Title: Retnlg, Resistin-like gamma, Mus musculus

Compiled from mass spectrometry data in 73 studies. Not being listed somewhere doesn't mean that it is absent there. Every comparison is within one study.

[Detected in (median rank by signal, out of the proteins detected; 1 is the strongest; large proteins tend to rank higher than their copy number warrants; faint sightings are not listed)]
- blood myeloid cells | #98 of 6000 (1 study)
- pelvis | #270 of 6100 (1 study)
- forearm bone | #280 of 6400 (1 study)
- femur | #280 of 6200 (1 study)
- bone marrow neutrophils | #280 of 3700 (4 studies, 28 to 410)
- Hoxb8-derived neutrophils | #300 of 3900 (1 study)
- bone marrow | #270 of 2600 (4 studies, 58 to 430)
- urine | #130 of 580 (3 studies, 59 to 170)
- calvaria | #400 of 4600 (1 study)
- lineage-negative bone marrow cells | #430 of 4000 (1 study)
- saliva | #420 of 2700 (1 study)
- oral lavage | #120 of 200 (1 study)
- monocytic MDSCs | #500 of 1900 (1 study)
- synovial fluid | #530 of 2000 (1 study)
- blood plasma (Mus musculus with Candida albicans) | #270 of 450 (1 study)
- blood serum | #350 of 680 (4 studies, 72 to 500)
- blood plasma | #410 of 830 (5 studies, 230 to 480)
- bloodstream-form parasites (Trypanosoma brucei brucei with Mus musculus) | #1100 of 5300 (1 study)
- lung neutrophils | #1100 of 4000 (2 studies, 690 to 1500)
- preosteoclasts | #1500 of 5600 (1 study)
- visceral adipose tissue | #1900 of 8700 (1 study)
- cochlea | #740 of 1300 (1 study)
- bronchoalveolar lavage fluid | #1000 of 1900 (2 studies, 170 to 1900)
- subcutaneous adipose tissue | #2400 of 8700 (1 study)
- spleen | #2000 of 6100 (9 studies, middle half 830 to 3200)
- cerebrospinal fluid | #1400 of 2200 (1 study)
- lung | #2500 of 5800 (11 studies, middle half 1600 to 3400)
- liver | #3700 of 6200 (4 studies, 3000 to 5200)
- stomach | #4700 of 7700 (1 study)
- bone marrow inflammatory monocytes | #4400 of 6700 (1 study)
- kidney glomerulus | #5400 of 8800 (1 study)
- spinal cord macrophages | #5800 of 8400 (1 study)

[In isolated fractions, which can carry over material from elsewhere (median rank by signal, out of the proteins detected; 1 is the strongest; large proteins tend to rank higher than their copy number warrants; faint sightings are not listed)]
- bone marrow neutrophils, neutrophil extracellular traps (Mus musculus with SFTS virus) | #39 of 4200 (1 study)
- bone marrow neutrophils, neutrophil extracellular traps | #58 of 4600 (1 study)
- lung, nuclear extract | #1900 of 7400 (1 study)

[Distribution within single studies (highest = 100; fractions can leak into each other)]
- lung 100, spleen 43

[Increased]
- Candida albicans infection vs naive, in wild-type mice — blood plasma of C57BL/6J wild-type mice — 2.1x (n=6)
- yeast infection (72 h) vs naive, in wild-type mice — blood plasma of 8-week-old C57BL/6J wild-type mice — 2.1x (n=6)
- LPS vs unstimulated — neutrophil extracellular traps released by mouse bone marrow neutrophils — 1.6x (n=3)
- LPS (48 h) vs unchallenged, wild type mice — bronchoalveolar lavage fluid of mice — 9.6x
- LPS (48 h) vs unchallenged, mannose receptor knockout mice — bronchoalveolar lavage fluid of mice — 11x
- treated vs untreated — distal colon of mice — quantified only in distal colon treated (n=8)
- day 4 neutrophils vs day 0 progenitors, control cells — neutrophils differentiated from mouse Hoxb8 cells for 4 days vs mouse Hoxb8 cell-derived progenitors, before differentiation — quantified only in d4 control (n=3)
- ischemia-reperfusion injury vs sham, both on control diet — kidney of male mice — 4.4x (n=3)
- ischemia-reperfusion injury vs sham, both on methionine-deprived diet — kidney of male mice — 2.1x (n=3)
- chronic hypoxia added to high-fat diet and L-NAME vs high-fat diet and L-NAME alone — left ventricle of adult mice — quantified only in LV RV-HFpEF (n=5)
- CCl4 vs olive oil control — liver of male C57BL/6 mice — 2.3x (n=3)
- C26 tumour-bearing cachexia vs PBS control, both vehicle-treated — liver of adult male CD2F1 mice — quantified only in cachexia vehicle (n=4)
- 4T1 tumor-bearing sham-irradiated vs non-tumor-bearing control — lungs of adult female Balb/c mice — 3.9x (n=4)
- monocytic MDSC vs TAM — purified monocytic myeloid-derived suppressor cells differentiated ex vivo from bone marrow of C57BL/6 mice vs ex vivo differentiated bone marrow-derived myeloid cells of C57BL/6 mice cultured in B16F0-MCSF conditioned medium — 2.3x (n=3)
- cerulein-induced acute pancreatitis vs sham — pancreas of mice — 2.8x (n=6)
- treated vs untreated — proximal colon of mice — quantified only in proximal colon treated (n=8)
- Pkp2 conditional knockout vs control — right ventricle of mice — 2.4x (n=5)
- high-fat diet, L-NAME and chronic hypoxia vs standard chow diet — right ventricle of adult mice — 3.8x (n=4)
- spared nerve injury vs sham surgery, 7 days after — sciatic nerve of 4-week-old female mice — 1.7x (n=6)
- spared nerve injury vs sham surgery, 14 days after — sciatic nerve of 4-week-old female mice — quantified only in female 4w SNI d14 (n=5)
- spared nerve injury vs sham surgery, 7 days after — sciatic nerve of 12-week-old male mice — 1.9x (n=6)
- spared nerve injury vs sham surgery, 7 days after — sciatic nerve of 4-week-old male mice — 1.7x (n=6)
- imiquimod with vehicle gel vs vehicle gel only — back skin of adult mice — 26x (n=6)
- 4 weeks vs 1 week of age — spleen of C57BL/6J mice — 3.6x (n=10)

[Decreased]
- rapamycin vs control — blood plasma of UM-HET3 mice — 2x (n=26)
- 4 weeks of voluntary wheel running vs sedentary — plasma extracellular vesicles isolated by size-exclusion chromatography from adult male C57BL/6J mice — 6.3x (n=4)
- methyl beta-cyclodextrin (24 h) vs vehicle — membrane fraction of bone marrow cells from INR leukemic mice cultured ex vivo — 4x (n=3)
- pexidartinib (PLX3397) microglia depletion vs untreated control — cerebrospinal fluid of 3-month-old C57BL/6J mice — 1.8x (n=9)
- neonatal vs normal-hearing adult — cochleae of male BALB/c mice vs cochleae of adult male BALB/c mice — quantified only in Normal adult (n=3)
- NPLC0393 vs no NPLC0393, both with CCl4 — liver of male C57BL/6 mice — 1.5x (n=3)
- 4 weeks vs 1 week of age — liver of C57BL/6J mice — 2.9x (n=10)
- 24 h 2D culture of primary hepatocytes vs whole liver — primary hepatocytes isolated from liver of adult male C57BL/6NTac mice and 2D-cultured vs liver of adult male C57BL/6NTac mice — quantified only in Liver (n=8)
- zileuton vs vehicle gel, both with imiquimod — back skin of adult mice — 5.3x (n=6)
- cligosiban vs vehicle gel, both with imiquimod — back skin of adult mice — 10x (n=6)
- anti-IL-17RA antibody vs vehicle gel, both with imiquimod — back skin of adult mice — 7.3x (n=6)

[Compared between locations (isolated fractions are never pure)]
- lung vs kidney — Mus musculus — quantified only in lung (n=3)
- lung vs liver, ZT7 — Mus musculus nuclear extract — quantified only in Lung ZT7 (n=3)
- thymus vs spleen — Mus musculus — quantified only in spleen (n=3)